## NCU04768, Electron transfer flavoprotein-ubiquinone oxidoreductase, Neurospora crassa [Q7S640]

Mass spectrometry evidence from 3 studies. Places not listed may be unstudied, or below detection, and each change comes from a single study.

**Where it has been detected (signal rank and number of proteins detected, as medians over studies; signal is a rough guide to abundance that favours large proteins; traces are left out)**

  cultured cells: rank 480 of 3200 (2 studies, 460 to 500)
  conidia: rank 550 of 3600 (1 study)
  mycelium: rank 980 of 3600 (1 study)